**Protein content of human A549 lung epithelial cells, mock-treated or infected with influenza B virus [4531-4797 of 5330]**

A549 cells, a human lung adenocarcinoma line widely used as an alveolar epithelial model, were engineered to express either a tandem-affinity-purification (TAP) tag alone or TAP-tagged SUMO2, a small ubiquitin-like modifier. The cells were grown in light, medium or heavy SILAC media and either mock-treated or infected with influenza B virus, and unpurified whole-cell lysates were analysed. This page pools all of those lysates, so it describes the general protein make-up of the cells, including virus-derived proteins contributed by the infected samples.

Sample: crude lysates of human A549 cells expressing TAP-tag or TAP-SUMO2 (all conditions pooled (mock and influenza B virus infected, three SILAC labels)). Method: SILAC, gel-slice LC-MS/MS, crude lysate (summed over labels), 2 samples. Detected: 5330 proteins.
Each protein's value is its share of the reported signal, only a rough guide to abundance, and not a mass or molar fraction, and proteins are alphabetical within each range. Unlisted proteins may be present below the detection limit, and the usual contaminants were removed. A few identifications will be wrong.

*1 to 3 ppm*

| Symbol | Accession |
| --- | --- |
| ABCB10 | Q9NRK6 |
| ABCB7 | O75027 |
| ACAD8 | Q9UKU7 |
| ACOT8 | O14734 |
| AGMAT | Q9BSE5 |
| AGO1/AGO4 | Q9UL18 |
| AIRIM | Q9NX04 |
| ALKBH6 | Q3KRA9 |
| ANKRD50 | Q9ULJ7 |
| ANKS1A | Q92625 |
| ANTXR1 | Q9H6X2 |
| APC | P25054 |
| APLP2 | Q06481 |
| ARHGAP21 | Q5T5U3 |
| ARHGAP26 | Q9UNA1 |
| ARL6IP6 | Q8N6S5 |
| ARMH3 | Q5T2E6 |
| ARRB1 | P49407 |
| ARRB2 | P32121 |
| ASRGL1 | Q7L266 |
| ASS1 | P00966 |
| ATG101 | Q9BSB4 |
| ATG5 | Q9H1Y0 |
| ATN1 | P54259 |
| ATRN | O75882 |
| BABAM1 | Q9NWV8 |
| BCL2L12 | Q9HB09 |
| BCR | P11274 |
| BIRC5 | O15392 |
| BUB1B | O60566 |
| C15orf40 | Q8WUR7 |
| C1D | Q13901 |
| C5orf24 | Q7Z6I8 |
| CALB2/CALB1 | P22676 |
| CAPN7 | Q9Y6W3 |
| CCDC80 | Q76M96 |
| CCDC93 | Q567U6 |
| CCNC | P24863 |
| CCNL1 | Q9UK58 |
| CDH4 | P55283 |
| CENPC | Q03188 |
| CEP20 | Q96NB1 |
| CFAP36 | Q96G28 |
| CHD2 | O14647 |
| CHML | P26374 |
| CHTF18 | Q8WVB6 |
| CINP | Q9BW66 |
| CLDN1 | O95832 |
| CLEC3B | P05452 |
| CMPK2 | Q5EBM0 |
| CNPY3 | Q9BT09 |
| COQ4 | Q9Y3A0 |
| COQ7 | Q99807 |
| COX20 | Q5RI15 |
| CPNE2 | Q96FN4 |
| CPSF4 | O95639 |
| CREB1 | P16220 |
| CROT | Q9UKG9 |
| DCP1A | Q9NPI6 |
| DEGS1 | O15121 |
| DMTN | Q08495 |
| DNAJC17 | Q9NVM6 |
| DPYSL4 | O14531 |
| DTWD2 | Q8NBA8 |
| DTX2 | Q86UW9 |
| DUS3L | Q96G46 |
| DVL2 | O14641 |
| ECT2 | Q9H8V3 |
| EDRF1 | Q3B7T1 |
| ERCC5 | P28715 |
| ERLEC1 | Q96DZ1 |
| EXOG | Q9Y2C4 |
| F8A1 | P23610 |
| FAM20B | O75063 |
| FANCM | Q8IYD8 |
| FASTKD1 | Q53R41 |
| FBXO44 | Q9H4M3 |
| FMNL2 | Q96PY5 |
| GDA | Q9Y2T3 |
| GDE1 | Q9NZC3 |
| GFM2 | Q969S9 |
| GGACT | Q9BVM4 |
| GLIPR2 | Q9H4G4 |
| GM2A | P17900 |
| GTF2IRD1 | Q9UHL9 |
| H6PD | O95479 |
| HECTD4 | Q9Y4D8 |
| HELZ | P42694 |
| HSF2 | Q03933 |
| HSPB8 | Q9UJY1 |
| IDNK | Q5T6J7 |
| IFT20 | Q8IY31 |
| IFT74 | Q96LB3 |
| IMPACT | Q9P2X3 |
| IQSEC1 | Q6DN90 |
| IRAK1 | P51617 |
| JMJD1C | Q15652 |
| KCNAB2 | Q13303 |
| KHK | P50053 |
| KIAA2013 | Q8IYS2 |
| KIF3B | O15066 |
| KLF16 | Q9BXK1 |
| KMT2C | Q8NEZ4 |
| KMT2E | Q8IZD2 |
| KTI12 | Q96EK9 |
| LGALS8 | O00214 |
| LONP2 | Q86WA8 |
| LRRC8D | Q7L1W4 |
| LTV1 | Q96GA3 |
| LYN/HCK | P07948 |
| MADD | Q8WXG6 |
| MAFK | O60675 |
| MAN2B1 | O00754 |
| MAPK10/MAPK9 | P53779 |
| MARK3 | P27448 |
| MARVELD1 | Q9BSK0 |
| MAX | P61244 |
| MCAT | Q8IVS2 |
| MEAF6 | Q9HAF1 |
| MED21 | Q13503 |
| MIB1 | Q86YT6 |
| MICALL2 | Q8IY33 |
| MINK1 | Q8N4C8 |
| MIOS | Q9NXC5 |
| MITD1 | Q8WV92 |
| MKLN1 | Q9UL63 |
| MRPL32 | Q9BYC8 |
| MRPL50 | Q8N5N7 |
| MRTFA | Q969V6 |
| MSRB2 | Q9Y3D2 |
| MT-ND2 | P03891 |
| MTERF3 | Q96E29 |
| MTFR1 | Q15390 |
| MTFR1L | Q9H019 |
| MTIF2 | P46199 |
| MTMR12 | Q9C0I1 |
| MUL1 | Q969V5 |
| NAA30 | Q147X3 |
| NACC2 | Q96BF6 |
| NANP | Q8TBE9 |
| NCOA3 | Q9Y6Q9 |
| NDC1 | Q9BTX1 |
| NDUFAF1 | Q9Y375 |
| NEPRO | Q6NW34 |
| NF2 | P35240 |
| NFIA | Q12857 |
| NFRKB | Q6P4R8 |
| NFXL1 | Q6ZNB6 |
| NFYC | Q13952 |
| NINJ1 | Q92982 |
| NOA1 | Q8NC60 |
| NOL12 | Q9UGY1 |
| NR2C2AP | Q86WQ0 |
| NSRP1 | Q9H0G5 |
| NTAQ1 | Q96HA8 |
| NUSAP1 | Q9BXS6 |
| ORC5 | O43913 |
| OTUD7B | Q6GQQ9 |
| PARD6B/PARD6A/PARD6G | Q9BYG5 |
| PARP2 | Q9UGN5 |
| PCCB | P05166 |
| PGGT1B | P53609 |
| PHAF1 | Q9BSU1 |
| PHC3 | Q8NDX5 |
| PKP2 | Q99959 |
| PLCXD3 | Q63HM9 |
| PLEKHA7 | Q6IQ23 |
| PLP2 | Q04941 |
| PNISR | Q8TF01 |
| PNPLA4 | P41247 |
| POMP | Q9Y244 |
| POSTN | Q15063 |
| POU2F1 | P14859 |
| PPIC | P45877 |
| PPL | O60437 |
| PPP1R11 | O60927 |
| PPP1R9A | Q9ULJ8 |
| PRXL2C | Q7RTV5 |
| PSEN1/PSEN2 | P49768 |
| PTCD2 | Q8WV60 |
| RABL2B/RABL2A | Q9UNT1 |
| RAD18 | Q9NS91 |
| RAPGEF6 | Q8TEU7 |
| RBFOX1 | I3L1D4 |
| RBMX2 | Q9Y388 |
| RCE1 | Q9Y256 |
| RGS20 | O76081 |
| RHOT1 | Q8IXI2 |
| RIOK1 | Q9BRS2 |
| RMDN3 | Q96TC7 |
| RMI2 | Q96E14 |
| RNF141 | Q8WVD5 |
| RPAIN | Q86UA6 |
| RPS19BP1 | Q86WX3 |
| SCD5 | Q86SK9 |
| SDAD1 | Q9NVU7 |
| SEPTIN6 | Q14141 |
| SFT2D3 | Q587I9 |
| SGTB | Q96EQ0 |
| SIAE | Q9HAT2 |
| SLC12A6 | Q9UHW9 |
| SLC16A3 | O15427 |
| SLC1A3 | P43003 |
| SLC25A16 | P16260 |
| SLC25A19 | Q9HC21 |
| SLC38A10 | Q9HBR0 |
| SLC39A11 | Q8N1S5 |
| SLC39A7 | Q92504 |
| SLFN13/SLFN11 | Q68D06 |
| SMAD3 | P84022 |
| SMG5 | Q9UPR3 |
| SMG7 | Q92540 |
| SMYD2 | Q9NRG4 |
| SNAP25 | P60880 |
| SNX15 | Q9NRS6 |
| SNX18 | Q96RF0 |
| SNX8 | Q9Y5X2 |
| SPAST | Q9UBP0 |
| SQLE | Q14534 |
| STARD3NL | O95772 |
| STXBP1 | P61764 |
| SYNGR3 | O43761 |
| TAF5 | Q15542 |
| TAF6L | Q9Y6J9 |
| TARS2 | Q9BW92 |
| TDG | Q13569 |
| TDRP | Q86YL5 |
| TLK1/TLK2 | Q9UKI8 |
| TMEM120A | Q9BXJ8 |
| TMEM164 | Q5U3C3 |
| TMEM177 | Q53S58 |
| TOPBP1 | Q92547 |
| TP53I11 | E9PIK4 |
| TRIM65 | Q6PJ69 |
| TRIML2 | Q8N7C3 |
| TTC33 | Q6PID6 |
| UBAC1 | Q9BSL1 |
| UIMC1 | Q96RL1 |
| UNG | P13051 |
| UQCC2 | Q9BRT2 |
| USP19 | O94966 |
| VAMP2/VAMP3 | P63027 |
| VARS2 | Q5ST30 |
| VEZF1 | Q14119 |
| VEZT | Q9HBM0 |
| VIPAS39 | Q9H9C1 |
| VKORC1 | Q9BQB6 |
| VPS8 | Q8N3P4 |
| VRK2 | Q86Y07 |
| WAPL | Q7Z5K2 |
| WDR13 | Q9H1Z4 |
| WDR35 | Q9P2L0 |
| WIZ | O95785 |
| WRAP53 | Q9BUR4 |
| WWTR1 | Q9GZV5 |
| YAF2 | Q8IY57 |
| ZBTB8OS | Q8IWT0 |
| ZBTB9 | Q96C00 |
| ZCRB1 | Q8TBF4 |
| ZDHHC5 | Q9C0B5 |
| ZFHX4 | Q86UP3 |
| ZFX | P17010 |
| ZNF24 | P17028 |
| ZNF462 | Q96JM2 |
| ZNF496 | Q96IT1 |
| ZNF687 | Q8N1G0 |
| ZNF740 | Q8NDX6 |